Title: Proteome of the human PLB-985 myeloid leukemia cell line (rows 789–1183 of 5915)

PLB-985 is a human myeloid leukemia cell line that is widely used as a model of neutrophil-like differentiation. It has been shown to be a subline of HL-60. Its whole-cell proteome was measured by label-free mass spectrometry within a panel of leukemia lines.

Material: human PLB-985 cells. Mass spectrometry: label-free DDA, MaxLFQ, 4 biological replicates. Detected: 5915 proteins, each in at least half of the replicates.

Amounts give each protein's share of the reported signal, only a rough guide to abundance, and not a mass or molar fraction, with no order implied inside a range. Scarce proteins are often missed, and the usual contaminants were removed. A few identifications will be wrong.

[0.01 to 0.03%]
gene_name	protein_name
ABCF2	ATP-binding cassette sub-family F member 2
ABRACL	Costars family protein ABRACL
ACACA	Acetyl-CoA carboxylase 1
ACAD9	Complex I assembly factor ACAD9, mitochondrial
ACADM	Medium-chain specific acyl-CoA dehydrogenase, mitochondrial
ACADVL	Very long-chain specific acyl-CoA dehydrogenase, mitochondrial
ACAT2	Acetyl-CoA acetyltransferase, cytosolic
ACP1	Low molecular weight phosphotyrosine protein phosphatase
ACTL6A	Actin-like protein 6A
ADA	Adenosine deaminase
ADH5	Alcohol dehydrogenase class-3
ADSS2	Adenylosuccinate synthetase isozyme 2
AHSA1	Activator of 90 kDa heat shock protein ATPase homolog 1
AKR1A1	Aldo-keto reductase family 1 member A1
ALDH1B1	Aldehyde dehydrogenase X, mitochondrial
ALDOC	Fructose-bisphosphate aldolase C
ANXA7	Annexin A7
AP2A1	AP-2 complex subunit alpha-1
APEH	Acylamino-acid-releasing enzyme
ARCN1	Coatomer subunit delta
ARHGAP1	Rho GTPase-activating protein 1
ARHGAP45	Rho GTPase-activating protein 45
ARHGEF1	Rho guanine nucleotide exchange factor 1
ARL8B	ADP-ribosylation factor-like protein 8B
ATOX1	Copper transport protein ATOX1
ATP5F1C	ATP synthase F(1) complex subunit gamma, mitochondrial
ATP5F1D	ATP synthase F(1) complex subunit delta, mitochondrial
ATP6V1A	V-type proton ATPase catalytic subunit A
ATP6V1B2	V-type proton ATPase subunit B, brain isoform
ATXN10	Ataxin-10
BAG2	BAG family molecular chaperone regulator 2
BAG6	Large proline-rich protein BAG6
BCCIP	BRCA2 and CDKN1A-interacting protein
BID	BH3-interacting domain death agonist
BLMH	Bleomycin hydrolase
BOLA2	BolA-like protein 2
BOP1	Ribosome biogenesis protein BOP1
BTF3L4	Transcription factor BTF3 homolog 4
BTK	Tyrosine-protein kinase BTK
CALU	Calumenin
CAPG	Macrophage-capping protein
CAPN1	Calpain-1 catalytic subunit
CAPZA2	F-actin-capping protein subunit alpha-2
CBX5	Chromobox protein homolog 5
CCAR1	Cell division cycle and apoptosis regulator protein 1
CCDC124	Coiled-coil domain-containing protein 124
CDV3	Protein CDV3 homolog
CEBPZ	CCAAT/enhancer-binding protein zeta
CHAMP1	Chromosome alignment-maintaining phosphoprotein 1
CHERP	Calcium homeostasis endoplasmic reticulum protein
CHORDC1	Cysteine and histidine-rich domain-containing protein 1
CIAPIN1	Anamorsin
CIP29	CIP29 protein
CLINT1	Clathrin interactor 1
CLNS1A	Methylosome subunit pICln
CLTA	Clathrin light chain A
CLUH	Clustered mitochondria protein homolog
CMPK1	UMP-CMP kinase
COMMD2	COMM domain-containing protein 2
COPS2	COP9 signalosome complex subunit 2
CORO1C	Coronin-1C
COX6B1	Cytochrome c oxidase subunit 6B1
COX6C	Cytochrome c oxidase subunit 6C
CPNE1	Copine-1
CPSF6	Cleavage and polyadenylation specificity factor subunit 6
CSK	Tyrosine-protein kinase CSK
CSNK2A1/CSNK2A3	Casein kinase II subunit alpha
CUL4A	Cullin-4A
CWC27	Spliceosome-associated protein CWC27 homolog
CYB5B	Cytochrome b5 type B
CYB5R3	NADH-cytochrome b5 reductase 3
CYC1	Cytochrome c1, heme protein, mitochondrial
CYRIB	CYFIP-related Rac1 interactor B
DARS2	Aspartate--tRNA ligase, mitochondrial
DAZAP1	DAZ-associated protein 1
DBNL	Drebrin-like protein
DCTN1	Dynactin subunit 1
DCTN2	Dynactin subunit 2
DDX19A	ATP-dependent RNA helicase DDX19A
DDX23	Probable ATP-dependent RNA helicase DDX23
DDX27	Probable ATP-dependent RNA helicase DDX27
DDX42	ATP-dependent RNA helicase DDX42
DDX47	Probable ATP-dependent RNA helicase DDX47
DHRS7	Dehydrogenase/reductase SDR family member 7
DHX30	ATP-dependent RNA helicase DHX30
DIS3	Exosome complex exonuclease RRP44
DNAJA2	DnaJ homolog subfamily A member 2
DNAJB11	DnaJ homolog subfamily B member 11
DOCK8	Dedicator of cytokinesis protein 8
DOK3	Docking protein 3
DPP3	Dipeptidyl peptidase 3
DPP7	Dipeptidyl peptidase 2
DRG1	Developmentally-regulated GTP-binding protein 1
DTYMK	Thymidylate kinase
EBP	3-beta-hydroxysteroid-Delta(8),Delta(7)-isomerase
EDF1	Endothelial differentiation-related factor 1
EFHD2	EF-hand domain-containing protein D2
EHD1	EH domain-containing protein 1
EIF1	Eukaryotic translation initiation factor 1
EIF1AY	Eukaryotic translation initiation factor 1A, Y-chromosomal
EIF2A	Eukaryotic translation initiation factor 2A
EIF3H	Eukaryotic translation initiation factor 3 subunit H
EIF4E	Eukaryotic translation initiation factor 4E
EIF6	Eukaryotic translation initiation factor 6
ELOB	Elongin-B
ELOC	Elongin-C
EPB41L3	Band 4.1-like protein 3
ERO1A	ERO1-like protein alpha
ESYT2	Extended synaptotagmin-2
ETF1	Eukaryotic peptide chain release factor subunit 1
EWSR1	RNA-binding protein EWS
EXOSC10	Exosome complex component 10
FAH	Fumarylacetoacetase
FKBP5	Peptidyl-prolyl cis-trans isomerase FKBP5
FLII	Protein flightless-1 homolog
FMNL1	Formin-like protein 1
FTSJ3	pre-rRNA 2'-O-ribose RNA methyltransferase FTSJ3
FUBP3	Far upstream element-binding protein 3
GALK1	Galactokinase
GBE1	1,4-alpha-glucan-branching enzyme
GFM1	Elongation factor G, mitochondrial
GFPT1	Glutamine--fructose-6-phosphate aminotransferase [isomerizing] 1
GLOD4	Glyoxalase domain-containing protein 4
GLS	Glutaminase kidney isoform, mitochondrial
GMFG	Glia maturation factor gamma
GNL3	Guanine nucleotide-binding protein-like 3
GNPDA1	Glucosamine-6-phosphate deaminase 1
GOT1	Aspartate aminotransferase, cytoplasmic
GRHPR	Glyoxylate reductase/hydroxypyruvate reductase
GRWD1	Glutamate-rich WD repeat-containing protein 1
GSTK1	Glutathione S-transferase kappa 1
GTF2F2	General transcription factor IIF subunit 2
GTPBP4	GTP-binding protein 4
GTSF1	Gametocyte-specific factor 1
H2AX	Histone H2AX
HARS1	Histidine--tRNA ligase, cytoplasmic
HCFC1	Host cell factor 1
HDAC1	Histone deacetylase 1
HDHD5	Haloacid dehalogenase-like hydrolase domain-containing 5
HEXA	Beta-hexosaminidase subunit alpha
HK2	Hexokinase-2
HLA-B	HLA class I histocompatibility antigen, B alpha chain
HLA-C	HLA class I histocompatibility antigen, C alpha chain
HMGN2	Non-histone chromosomal protein HMG-17
HP1BP3	Heterochromatin protein 1-binding protein 3
HSD17B11	Estradiol 17-beta-dehydrogenase 11
HSP90AB2P	Putative heat shock protein HSP 90-beta 2
HTATSF1	17S U2 SnRNP complex component HTATSF1
IARS2	Isoleucine--tRNA ligase, mitochondrial
IDH1	Isocitrate dehydrogenase [NADP] cytoplasmic
IDH3B	Isocitrate dehydrogenase [NAD] subunit beta, mitochondrial
IGF2BP3	Insulin-like growth factor 2 mRNA-binding protein 3
IGF2R	Cation-independent mannose-6-phosphate receptor
IRF2BP2	Interferon regulatory factor 2-binding protein 2
ISG20L2	Interferon-stimulated 20 kDa exonuclease-like 2
ITGB1	Integrin beta-1
ITPA	Inosine triphosphate pyrophosphatase
KCNAB2	Voltage-gated potassium channel subunit beta-2
KDM1A	Lysine-specific histone demethylase 1A
KPNA3	Importin subunit alpha-4
LGALS1	Galectin-1
LIG1	DNA ligase 1
LMNB2	Lamin-B2
LPCAT2	Lysophosphatidylcholine acyltransferase 2
LRRC47	Leucine-rich repeat-containing protein 47
LTA4H	Leukotriene A-4 hydrolase
LUC7L3	Luc7-like protein 3
M6PR	Cation-dependent mannose-6-phosphate receptor
MAPK1	Mitogen-activated protein kinase 1
MDC1	Mediator of DNA damage checkpoint protein 1
ME2	NAD-dependent malic enzyme, mitochondrial
METAP1	Methionine aminopeptidase 1
METAP2	Methionine aminopeptidase 2
MLEC	Malectin
MOGS	Mannosyl-oligosaccharide glucosidase
MRE11	Double-strand break repair protein MRE11
MRI1	Methylthioribose-1-phosphate isomerase
MRPL46	Large ribosomal subunit protein mL46
MRTO4	mRNA turnover protein 4 homolog
MSH2	DNA mismatch repair protein Msh2
MT-CO2	Cytochrome c oxidase subunit 2
MTCH2	Mitochondrial carrier homolog 2
MTHFD1L	Monofunctional C1-tetrahydrofolate synthase, mitochondrial
MTHFD2	Bifunctional methylenetetrahydrofolate dehydrogenase/cyclohydrolase, mitochondrial
MTX1	Metaxin-1
MYCBP2	E3 ubiquitin-protein ligase MYCBP2
MYO18A	Unconventional myosin-XVIIIa
MYO1F	Unconventional myosin-If
NAA10	N-alpha-acetyltransferase 10
NAA50	N-alpha-acetyltransferase 50
NAP1L4	Nucleosome assembly protein 1-like 4
NAPA	Alpha-soluble NSF attachment protein
NCAPD2	Condensin complex subunit 1
NCBP1	Nuclear cap-binding protein subunit 1
NCKAP1L	Nck-associated protein 1-like
NDUFS1	NADH-ubiquinone oxidoreductase 75 kDa subunit, mitochondrial
NIT2	Omega-amidase NIT2
NOC2L	Nucleolar complex protein 2 homolog
NOC3L	Nucleolar complex protein 3 homolog
NOL6	Nucleolar protein 6
NOP16	Nucleolar protein 16
NUDT1	Oxidized purine nucleoside triphosphate hydrolase
NUP107	Nuclear pore complex protein Nup107
NUP133	Nuclear pore complex protein Nup133
NUP153	Nuclear pore complex protein Nup153
NUP214	Nuclear pore complex protein Nup214
OPA1	Dynamin-like GTPase OPA1, mitochondrial
OTUB1	Ubiquitin thioesterase OTUB1
PABPC4	Polyadenylate-binding protein 4
PABPN1/BCL2L2	Polyadenylate-binding protein 2
PACSIN2	Protein kinase C and casein kinase substrate in neurons protein 2
PCNP	PEST proteolytic signal-containing nuclear protein
PDAP1	28 kDa heat- and acid-stable phosphoprotein
PDCD5	Programmed cell death protein 5
PES1	Pescadillo homolog
PFDN2	Prefoldin subunit 2
PFDN5	Prefoldin subunit 5
PFDN6	Prefoldin subunit 6
PGAM5	Serine/threonine-protein phosphatase PGAM5, mitochondrial
PGM1	Phosphoglucomutase-1
PGRMC1	Membrane-associated progesterone receptor component 1
PHF5A	PHD finger-like domain-containing protein 5A
PITPNB	Phosphatidylinositol transfer protein beta isoform
PM20D2	Xaa-Arg dipeptidase
PMPCB	Mitochondrial-processing peptidase subunit beta
PNN	Pinin
PNPT1	Polyribonucleotide nucleotidyltransferase 1, mitochondrial
POLD1	DNA polymerase delta catalytic subunit
POLR2A	DNA-directed RNA polymerase II subunit RPB1
POLR2B	DNA-directed RNA polymerase II subunit RPB2
PPP2CA	Serine/threonine-protein phosphatase 2A catalytic subunit alpha isoform
PPP5C	Serine/threonine-protein phosphatase 5
PPP6R1	Serine/threonine-protein phosphatase 6 regulatory subunit 1
PPP6R3	Serine/threonine-protein phosphatase 6 regulatory subunit 3
PPT1	Palmitoyl-protein thioesterase 1
PREP	Prolyl endopeptidase
PRKCD	Protein kinase C delta type
PRMT5	Protein arginine N-methyltransferase 5
PRPF31	U4/U6 small nuclear ribonucleoprotein Prp31
PRPF40A	Pre-mRNA-processing factor 40 homolog A
PRPS1	Ribose-phosphate pyrophosphokinase 1
PSAT1	Phosphoserine aminotransferase
PSIP1	PC4 and SFRS1-interacting protein
PSMA2	Proteasome subunit alpha type-2
PSMA4	Proteasome subunit alpha type-4
PSMB2	Proteasome subunit beta type-2
PSMB7	Proteasome subunit beta type-7
PSMB8	Proteasome subunit beta type-8
PSMD12	26S proteasome non-ATPase regulatory subunit 12
PSMD4	26S proteasome non-ATPase regulatory subunit 4
PSPC1	Paraspeckle component 1
PTCD3	Small ribosomal subunit protein mS39
PUF60	Poly(U)-binding-splicing factor PUF60
PUM3	Pumilio homolog 3
PUS1	Pseudouridylate synthase 1 homolog
PYCR1	Pyrroline-5-carboxylate reductase 1, mitochondrial
RAB14	Ras-related protein Rab-14
RAB27A	Ras-related protein Rab-27A
RAB5C	Ras-related protein Rab-5C
RAB8A	Ras-related protein Rab-8A
RAVER1	Ribonucleoprotein PTB-binding 1
RBM12	RNA-binding protein 12
RBM28	RNA-binding protein 28
RBM39	RNA-binding protein 39
RBM4	RNA-binding protein 4
RIF1	Telomere-associated protein RIF1
RNASEH2B	Ribonuclease H2 subunit B
RPL36	Large ribosomal subunit protein eL36
RPL36AL	Ribosomal protein eL42-like
RPS24	Small ribosomal subunit protein eS24
RPS29	Small ribosomal subunit protein uS14
RPS6KA1	Ribosomal protein S6 kinase alpha-1
RRP1	Ribosomal RNA processing protein 1 homolog A
RRP1B	Ribosomal RNA processing protein 1 homolog B
RRS1	Ribosome biogenesis regulatory protein homolog
RTN3	Reticulon-3
RTRAF	RNA transcription, translation and transport factor protein
SACM1L	Phosphatidylinositol-3-phosphatase SAC1
SAFB	Scaffold attachment factor B1
SAFB2	Scaffold attachment factor B2
SAMM50	Sorting and assembly machinery component 50 homolog
SAP18	Histone deacetylase complex subunit SAP18
SAR1A	Small COPII coat GTPase SAR1A
SARS1	Serine--tRNA ligase, cytoplasmic
SARS2	Serine--tRNA ligase, mitochondrial
SART1	U4/U6.U5 tri-snRNP-associated protein 1
SART3	Spliceosome associated factor 3, U4/U6 recycling protein
SCAMP3	Secretory carrier-associated membrane protein 3
SEC23B	Protein transport protein Sec23B
SEC61A1	Protein transport protein Sec61 subunit alpha isoform 1
SEC63	Translocation protein SEC63 homolog
SEPTIN6	Septin-6
SEPTIN9	Septin-9
SF1	Splicing factor 1
SF3A2	Splicing factor 3A subunit 2
SF3B5	Splicing factor 3B subunit 5
SH3BGRL	Adapter SH3BGRL
SH3BP1	SH3 domain-binding protein 1
SLC16A1	Monocarboxylate transporter 1
SLC16A3	Monocarboxylate transporter 4
SLC1A5	Neutral amino acid transporter B(0)
SLC25A1	Tricarboxylate transport protein, mitochondrial
SLC25A5	ADP/ATP translocase 2
SLIRP	SRA stem-loop-interacting RNA-binding protein, mitochondrial
SLK	STE20-like serine/threonine-protein kinase
SMARCA4	SWI/SNF-related matrix-associated actin-dependent regulator of chromatin subfamily A member 4
SMC2	Structural maintenance of chromosomes protein 2
SMC4	Structural maintenance of chromosomes protein 4
SMS	Spermine synthase
SMU1	WD40 repeat-containing protein SMU1
SNRNP40	U5 small nuclear ribonucleoprotein 40 kDa protein
SNRPA1	U2 small nuclear ribonucleoprotein A'
SNRPB/SNRPN	Small nuclear ribonucleoprotein-associated proteins B and B'
SNRPB2	U2 small nuclear ribonucleoprotein B''
SNRPD3	Small nuclear ribonucleoprotein Sm D3
SOD2	Superoxide dismutase [Mn], mitochondrial
SON	Protein SON
SPART	Spartin
SPN	Leukosialin
SRP72	Signal recognition particle subunit SRP72
SRPRB	Signal recognition particle receptor subunit beta
SRSF10	Serine/arginine-rich splicing factor 10
SRSF9	Serine/arginine-rich splicing factor 9
SSR1	Translocon-associated protein subunit alpha
STAT1	Signal transducer and activator of transcription 1-alpha/beta
STK26	Serine/threonine-protein kinase 26
STOM	Stomatin
STT3B	Dolichyl-diphosphooligosaccharide--protein glycosyltransferase subunit STT3B
SUCLA2	Succinate--CoA ligase [ADP-forming] subunit beta, mitochondrial
SUCLG2	Succinate--CoA ligase [GDP-forming] subunit beta, mitochondrial
SUGT1	Protein SGT1 homolog
SUPT5H	Transcription elongation factor SPT5
SUPT6H	Transcription elongation factor SPT6
SYK	Tyrosine-protein kinase SYK
TAF15	TATA-binding protein-associated factor 2N
TARDBP	TAR DNA-binding protein 43
TBCB	Tubulin-folding cofactor B
TBL1XR1	F-box-like/WD repeat-containing protein TBL1XR1
TBL3	Transducin beta-like protein 3
TCEA1	Transcription elongation factor A protein 1
TFAM	Transcription factor A, mitochondrial
THOC2	THO complex subunit 2
THOC3	THO complex subunit 3
THOP1	Thimet oligopeptidase
TIMM50	Mitochondrial import inner membrane translocase subunit TIM50
TM9SF2	Transmembrane 9 superfamily member 2
TMED10	Transmembrane emp24 domain-containing protein 10
TMED9	Transmembrane emp24 domain-containing protein 9
TMEM109	Voltage-gated monoatomic cation channel TMEM109
TMEM43	Transmembrane protein 43
TMOD3	Tropomodulin-3
TOMM20	Mitochondrial import receptor subunit TOM20 homolog
TOMM40	Mitochondrial import receptor subunit TOM40 homolog
TOR1AIP1	Torsin-1A-interacting protein 1
TPD52L2	Tumor protein D54
TRA2B	Transformer-2 protein homolog beta
TRMT10C	tRNA methyltransferase 10 homolog C
TSPO	Translocator protein
TTC1	Tetratricopeptide repeat protein 1
TXNL1	Thioredoxin-like protein 1
TXNRD1	Thioredoxin reductase 1, cytoplasmic
TYMS	Thymidylate synthase
U2SURP	U2 snRNP-associated SURP motif-containing protein
UBA6	Ubiquitin-like modifier-activating enzyme 6
UBE2D3/UBE2D2	Ubiquitin-conjugating enzyme E2 D3
UBE2K	Ubiquitin-conjugating enzyme E2 K
UBE2V1	Ubiquitin-conjugating enzyme E2 variant 1
UBXN1	UBX domain-containing protein 1
UCHL5	Ubiquitin carboxyl-terminal hydrolase
UGP2	UTP--glucose-1-phosphate uridylyltransferase
UHRF1	E3 ubiquitin-protein ligase UHRF1
UMPS	Uridine 5'-monophosphate synthase
UQCRFS1/UQCRFS1P1	Cytochrome b-c1 complex subunit Rieske, mitochondrial
UQCRH	Cytochrome b-c1 complex subunit 6, mitochondrial
USO1	General vesicular transport factor p115
USP39	Ubiquitin carboxyl-terminal hydrolase 39
UTP14A	U3 small nucleolar RNA-associated protein 14 homolog A
UTP20	Small subunit processome component 20 homolog
VASP	Vasodilator-stimulated phosphoprotein
VAV1	Proto-oncogene vav
VBP1	Prefoldin subunit 3
VPS29	Vacuolar protein sorting-associated protein 29
VPS4B	Vacuolar protein sorting-associated protein 4B
WDR11	WD repeat-containing protein 11
WDR12	Ribosome biogenesis protein WDR12
WDR43	WD repeat-containing protein 43
XPNPEP1	Xaa-Pro aminopeptidase 1
XPO5	Exportin-5
XPOT	Exportin-T
XRN2	5'-3' exoribonuclease 2
YBX3	Y-box-binding protein 3
YY1	Transcriptional repressor protein YY1
ZC3H15	Zinc finger CCCH domain-containing protein 15
ZC3HAV1	Zinc finger CCCH-type antiviral protein 1
ZNF207	BUB3-interacting and GLEBS motif-containing protein ZNF207